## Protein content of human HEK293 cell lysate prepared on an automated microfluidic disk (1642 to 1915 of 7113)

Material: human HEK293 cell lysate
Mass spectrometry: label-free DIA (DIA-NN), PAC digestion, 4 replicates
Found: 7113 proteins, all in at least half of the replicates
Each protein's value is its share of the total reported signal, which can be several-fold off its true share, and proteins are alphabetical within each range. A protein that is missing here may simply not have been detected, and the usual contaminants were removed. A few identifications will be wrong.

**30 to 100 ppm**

| Gene | Description |
| --- | --- |
| AAR2 | Protein AAR2 homolog |
| AARS2 | Alanine--tRNA ligase, mitochondrial |
| AASDHPPT | L-aminoadipate-semialdehyde dehydrogenase-phosphopantetheinyl transferase |
| ABHD14B | Putative protein-lysine deacylase ABHD14B |
| ACO1 | Cytoplasmic aconitate hydratase |
| ACYP1 | Acylphosphatase-1 |
| ADI1 | Acireductone dioxygenase |
| AGPS | Alkyldihydroxyacetonephosphate synthase, peroxisomal |
| AKT1S1 | Proline-rich AKT1 substrate 1 |
| AP3B1 | AP-3 complex subunit beta-1 |
| APMAP | Adipocyte plasma membrane-associated protein |
| ARF5 | ADP-ribosylation factor 5 |
| ARFGEF1 | Brefeldin A-inhibited guanine nucleotide-exchange protein 1 |
| ARHGEF2 | Rho guanine nucleotide exchange factor 2 |
| ARMC1 | Armadillo repeat-containing protein 1 |
| ARPP19 | cAMP-regulated phosphoprotein 19 |
| ATOX1 | Copper transport protein ATOX1 |
| BID | BH3-interacting domain death agonist |
| BIRC6 | Dual E2 ubiquitin-conjugating enzyme/E3 ubiquitin-protein ligase BIRC6 |
| BMS1 | Ribosome biogenesis protein BMS1 homolog |
| BTAF1 | TATA-binding protein-associated factor 172 |
| BUD13 | BUD13 homolog |
| BYSL | Bystin |
| C1orf52 | UPF0690 protein C1orf52 |
| CA8 | Carbonic anhydrase-related protein |
| CAPNS1 | Calpain small subunit 1 |
| CAST | Calpastatin |
| CCDC12 | Coiled-coil domain-containing protein 12 |
| CCDC43 | Coiled-coil domain-containing protein 43 |
| CCDC6 | Coiled-coil domain-containing protein 6 |
| CD2BP2 | CD2 antigen cytoplasmic tail-binding protein 2 |
| CDC34 | Ubiquitin-conjugating enzyme E2 R1 |
| CDC42BPA | Serine/threonine-protein kinase MRCK alpha |
| CDK11B | Cyclin-dependent kinase 11B |
| CDK5 | Cyclin-dependent kinase 5 |
| CHAF1B | Chromatin assembly factor 1 subunit B |
| CHD8 | Chromodomain-helicase-DNA-binding protein 8 |
| CHMP5 | Charged multivesicular body protein 5 |
| CIAPIN1 | Anamorsin |
| CLCC1 | Chloride channel CLIC-like protein 1 |
| CLUH | Clustered mitochondria protein homolog |
| CNOT1 | CCR4-NOT transcription complex subunit 1 |
| CNP | 2',3'-cyclic-nucleotide 3'-phosphodiesterase |
| COA3 | Cytochrome c oxidase assembly factor 3 homolog, mitochondrial |
| COA4 | Cytochrome c oxidase assembly factor 4 homolog, mitochondrial |
| CORO7 | Coronin-7 |
| CRNKL1 | Crooked neck-like protein 1 |
| CTBP2 | C-terminal-binding protein 2 |
| CTNNBL1 | Beta-catenin-like protein 1 |
| CUL1 | Cullin-1 |
| CUTC | Copper homeostasis protein cutC homolog |
| CYB5R1 | NADH-cytochrome b5 reductase 1 |
| DCAF7 | DDB1- and CUL4-associated factor 7 |
| DCTN3 | Dynactin subunit 3 |
| DIAPH1 | Protein diaphanous homolog 1 |
| DNAJC2 | DnaJ homolog subfamily C member 2 |
| DPF2 | Zinc finger protein ubi-d4 |
| DPM1 | Dolichol-phosphate mannosyltransferase subunit 1 |
| DPYSL5 | Dihydropyrimidinase-related protein 5 |
| EEF1A2 | Elongation factor 1-alpha 2 |
| EEF1E1 | Eukaryotic translation elongation factor 1 epsilon-1 |
| EPB41 | Protein 4.1 |
| EPB41L3 | Band 4.1-like protein 3 |
| EXOSC10 | Exosome complex component 10 |
| EXOSC4 | Exosome complex component RRP41 |
| EXOSC7 | Exosome complex component RRP42 |
| EXOSC8 | Exosome complex component RRP43 |
| EXOSC9 | Exosome complex component RRP45 |
| FLOT1 | Flotillin-1 |
| FTO | Alpha-ketoglutarate-dependent dioxygenase FTO |
| GABARAPL2 | Gamma-aminobutyric acid receptor-associated protein-like 2 |
| GADD45GIP1 | Large ribosomal subunit protein mL64 |
| GALNT2 | Polypeptide N-acetylgalactosaminyltransferase 2 |
| GATAD2B | Transcriptional repressor p66-beta |
| GEMIN2 | Gem-associated protein 2 |
| GEMIN5 | Gem-associated protein 5 |
| GET3 | ATPase GET3 |
| GGCT | Gamma-glutamylcyclotransferase |
| GHITM | Growth hormone-inducible transmembrane protein |
| GINS1 | DNA replication complex GINS protein PSF1 |
| GIPC1 | PDZ domain-containing protein GIPC1 |
| GLA | Alpha-galactosidase A |
| GNA13 | Guanine nucleotide-binding protein subunit alpha-13 |
| GNB1 | Guanine nucleotide-binding protein G(I)/G(S)/G(T) subunit beta-1 |
| GNB2 | Guanine nucleotide-binding protein G(I)/G(S)/G(T) subunit beta-2 |
| GNG12 | Guanine nucleotide-binding protein G(I)/G(S)/G(O) subunit gamma-12 |
| GNL1 | Guanine nucleotide-binding protein-like 1 |
| GPATCH8 | G patch domain-containing protein 8 |
| GSR | Glutathione reductase, mitochondrial |
| GSTM2 | Glutathione S-transferase Mu 2 |
| GSTZ1 | Maleylacetoacetate isomerase |
| GTF2F1 | General transcription factor IIF subunit 1 |
| GTF3C1 | General transcription factor 3C polypeptide 1 |
| HAGH | Hydroxyacylglutathione hydrolase, mitochondrial |
| HAX1 | HCLS1-associated protein X-1 |
| HEATR3 | HEAT repeat-containing protein 3 |
| HIBCH | 3-hydroxyisobutyryl-CoA hydrolase, mitochondrial |
| HIF1AN | Hypoxia-inducible factor 1-alpha inhibitor |
| HK2 | Hexokinase-2 |
| HLA-B | HLA class I histocompatibility antigen, B alpha chain |
| HSPBP1 | Hsp70-binding protein 1 |
| HTATSF1 | 17S U2 SnRNP complex component HTATSF1 |
| IARS2 | Isoleucine--tRNA ligase, mitochondrial |
| IDE | Insulin-degrading enzyme |
| IGF2BP2 | Insulin-like growth factor 2 mRNA-binding protein 2 |
| IMPDH1 | Inosine-5'-monophosphate dehydrogenase 1 |
| IRF2BP2 | Interferon regulatory factor 2-binding protein 2 |
| IST1 | IST1 homolog |
| L1RE1 | LINE-1 retrotransposable element ORF1 protein |
| LACTB2 | Endoribonuclease LACTB2 |
| LAGE3 | EKC/KEOPS complex subunit LAGE3 |
| LASP1 | LIM and SH3 domain protein 1 |
| LRRC40 | Leucine-rich repeat-containing protein 40 |
| LSM8 | U6 snRNA-associated Sm-like protein LSm8 |
| LYAR | Cell growth-regulating nucleolar protein |
| LYPLA2 | Acyl-protein thioesterase 2 |
| MAP1B | Microtubule-associated protein 1B |
| MAP1LC3B2 | Microtubule-associated protein 1 light chain 3 beta 2 |
| MAX | Protein max |
| MDN1 | Midasin |
| MED1 | Mediator of RNA polymerase II transcription subunit 1 |
| METTL13 | eEF1A lysine and N-terminal methyltransferase |
| MID1 | E3 ubiquitin-protein ligase Midline-1 |
| MOGS | Mannosyl-oligosaccharide glucosidase |
| MPDU1 | Mannose-P-dolichol utilization defect 1 protein |
| MRPL17 | Large ribosomal subunit protein bL17m |
| MRPL22 | Large ribosomal subunit protein uL22m |
| MRPL23 | Large ribosomal subunit protein uL23m |
| MRPL4 | Large ribosomal subunit protein uL4m |
| MRPL41 | Large ribosomal subunit protein mL41 |
| MRPL47 | Large ribosomal subunit protein uL29m |
| MRPS25 | Small ribosomal subunit protein mS25 |
| MRPS26 | Small ribosomal subunit protein mS26 |
| MRPS27 | Small ribosomal subunit protein mS27 |
| MRPS5 | Small ribosomal subunit protein uS5m |
| MSI2 | RNA-binding protein Musashi homolog 2 |
| MYH14 | Myosin-14 |
| MYO10 | Unconventional myosin-X |
| NAA10 | N-alpha-acetyltransferase 10 |
| NAPG | Gamma-soluble NSF attachment protein |
| NCAPD3 | Condensin-2 complex subunit D3 |
| NDUFA2 | NADH dehydrogenase [ubiquinone] 1 alpha subcomplex subunit 2 |
| NDUFB11 | NADH dehydrogenase [ubiquinone] 1 beta subcomplex subunit 11, mitochondrial |
| NDUFB4 | NADH dehydrogenase [ubiquinone] 1 beta subcomplex subunit 4 |
| NDUFB6 | NADH dehydrogenase [ubiquinone] 1 beta subcomplex subunit 6 |
| NDUFB8 | NADH dehydrogenase [ubiquinone] 1 beta subcomplex subunit 8, mitochondrial |
| NDUFV1 | NADH dehydrogenase [ubiquinone] flavoprotein 1, mitochondrial |
| NELFA | Negative elongation factor A |
| NEPRO | Nucleolus and neural progenitor protein |
| NIT1 | Deaminated glutathione amidase |
| NIT2 | Omega-amidase NIT2 |
| NKRF | NF-kappa-B-repressing factor |
| NMD3 | 60S ribosomal export protein NMD3 |
| NNT | NAD(P) transhydrogenase, mitochondrial |
| NOC4L | Nucleolar complex protein 4 homolog |
| NOP14 | Nucleolar protein 14 |
| NOP9 | Nucleolar protein 9 |
| NPLOC4 | Nuclear protein localization protein 4 homolog |
| NRAS | GTPase NRas |
| NUP155 | Nuclear pore complex protein Nup155 |
| NUP210 | Nuclear pore membrane glycoprotein 210 |
| OGT | UDP-N-acetylglucosamine--peptide N-acetylglucosaminyltransferase 110 kDa subunit |
| OXCT1 | Succinyl-CoA:3-ketoacid coenzyme A transferase 1, mitochondrial |
| PCNT | Pericentrin |
| PDCL3 | Phosducin-like protein 3 |
| PEA15 | Astrocytic phosphoprotein PEA-15 |
| PELP1 | Proline-, glutamic acid- and leucine-rich protein 1 |
| PEX6 | Peroxisomal ATPase PEX6 |
| PFDN4 | Prefoldin subunit 4 |
| PFN2 | Profilin-2 |
| PHPT1 | 14 kDa phosphohistidine phosphatase |
| PIH1D1 | PIH1 domain-containing protein 1 |
| PKNOX2 | Homeobox protein PKNOX2 |
| POLE3 | DNA polymerase epsilon subunit 3 |
| POLR1G | DNA-directed RNA polymerase I subunit RPA34 |
| POLR2B | DNA-directed RNA polymerase II subunit RPB2 |
| POLR2C | DNA-directed RNA polymerase II subunit RPB3 |
| POP7 | Ribonuclease P protein subunit p20 |
| PPIE | Peptidyl-prolyl cis-trans isomerase E |
| PPP1R2 | Protein phosphatase inhibitor 2 |
| PPP2R1B | Serine/threonine-protein phosphatase 2A 65 kDa regulatory subunit A beta isoform |
| PPP2R2A | Serine/threonine-protein phosphatase 2A 55 kDa regulatory subunit B alpha isoform |
| PREP | Prolyl endopeptidase |
| PSMD9 | 26S proteasome non-ATPase regulatory subunit 9 |
| PTCD3 | Small ribosomal subunit protein mS39 |
| PYM1 | Partner of Y14 and mago |
| QNG1 | Queuosine 5'-phosphate N-glycosylase/hydrolase |
| RAB2B | Ras-related protein Rab-2B |
| RAB3GAP1 | Rab3 GTPase-activating protein catalytic subunit |
| RAD50 | DNA repair protein RAD50 |
| RAE1 | mRNA export factor RAE1 |
| RANBP2 | E3 SUMO-protein ligase RanBP2 |
| RANBP3 | Ran-binding protein 3 |
| REPS1 | RalBP1-associated Eps domain-containing protein 1 |
| REXO2 | Oligoribonuclease, mitochondrial |
| RNF2 | E3 ubiquitin-protein ligase RING2 |
| RNF40 | E3 ubiquitin-protein ligase BRE1B |
| RO60 | RNA-binding protein RO60 |
| RPL26L1 | Ribosomal protein uL24-like |
| RPS27L | Ribosomal protein eS27-like |
| RSU1 | Ras suppressor protein 1 |
| SACM1L | Phosphatidylinositol-3-phosphatase SAC1 |
| SAMHD1 | Deoxynucleoside triphosphate triphosphohydrolase SAMHD1 |
| SBDS | Ribosome maturation protein SBDS |
| SBF2 | Myotubularin-related protein 13 |
| SCRIB | Protein scribble homolog |
| SCRN1 | Secernin-1 |
| SENP3 | Sentrin-specific protease 3 |
| SERF2 | Small EDRK-rich factor 2 |
| SH3BGRL | Adapter SH3BGRL |
| SH3GLB1 | Endophilin-B1 |
| SIRT1 | NAD-dependent protein deacetylase sirtuin-1 |
| SLC4A2 | Anion exchange protein 2 |
| SLC7A5 | Large neutral amino acids transporter small subunit 1 |
| SLTM | SAFB-like transcription modulator |
| SLX9 | Ribosome biogenesis protein SLX9 homolog |
| SMAP | Small acidic protein |
| SMARCE1 | SWI/SNF-related matrix-associated actin-dependent regulator of chromatin subfamily E member 1 |
| SMNDC1 | Survival of motor neuron-related-splicing factor 30 |
| SNX27 | Sorting nexin-27 |
| SORL1 | Sortilin-related receptor |
| SPAG9 | C-Jun-amino-terminal kinase-interacting protein 4 |
| SPC24 | Kinetochore protein Spc24 |
| SPEN | Msx2-interacting protein |
| STK26 | Serine/threonine-protein kinase 26 |
| STX7 | Syntaxin-7 |
| SUGP1 | SURP and G-patch domain-containing protein 1 |
| SUPT4H1 | Transcription elongation factor SPT4 |
| SV2A | Synaptic vesicle glycoprotein 2A |
| SYAP1 | Synapse-associated protein 1 |
| TBCE | Tubulin-specific chaperone E |
| TBL3 | Transducin beta-like protein 3 |
| THOP1 | Thimet oligopeptidase |
| TIA1 | Cytotoxic granule associated RNA binding protein TIA1 |
| TIMM10 | Mitochondrial import inner membrane translocase subunit Tim10 |
| TLE3 | Transducin-like enhancer protein 3 |
| TMCO1 | Calcium load-activated calcium channel |
| TMED2 | Transmembrane emp24 domain-containing protein 2 |
| TMED5 | Transmembrane emp24 domain-containing protein 5 |
| TOMM20 | Mitochondrial import receptor subunit TOM20 homolog |
| TOMM34 | Mitochondrial import receptor subunit TOM34 |
| TOMM40 | Mitochondrial import receptor subunit TOM40 homolog |
| TOP2B | DNA topoisomerase 2-beta |
| TP53BP1 | TP53-binding protein 1 |
| TRMT10C | tRNA methyltransferase 10 homolog C |
| TSC2 | Tuberin |
| TSN | Translin |
| TSNAX | Translin-associated protein X |
| TXNDC12 | Thioredoxin domain-containing protein 12 |
| UBA3 | NEDD8-activating enzyme E1 catalytic subunit |
| UBA5 | Ubiquitin-like modifier-activating enzyme 5 |
| UBA6 | Ubiquitin-like modifier-activating enzyme 6 |
| UBE2K | Ubiquitin-conjugating enzyme E2 K |
| UBE2S | Ubiquitin-conjugating enzyme E2 S |
| UFM1 | Ubiquitin-fold modifier 1 |
| UGGT1 | UDP-glucose:glycoprotein glucosyltransferase 1 |
| UHRF1 | E3 ubiquitin-protein ligase UHRF1 |
| UNC45A | Protein unc-45 homolog A |
| UQCR10 | Cytochrome b-c1 complex subunit 9 |
| UROD | Uroporphyrinogen decarboxylase |
| USO1 | General vesicular transport factor p115 |
| USP47 | Ubiquitin carboxyl-terminal hydrolase 47 |
| VRK1 | Serine/threonine-protein kinase VRK1 |
| WDR55 | WD repeat-containing protein 55 |
| WDR82 | WD repeat-containing protein 82 |
| XPNPEP1 | Xaa-Pro aminopeptidase 1 |
| YTHDC1 | YTH domain-containing protein 1 |
| YTHDF2 | YTH domain-containing family protein 2 |
| ZC3H11A | Zinc finger CCCH domain-containing protein 11A |
| ZMAT2 | Zinc finger matrin-type protein 2 |
| ZMPSTE24 | CAAX prenyl protease 1 homolog |
| ZNF512 | Zinc finger protein 512 |
| ZNF638 | Zinc finger protein 638 |
| ZPR1 | Zinc finger protein ZPR1 |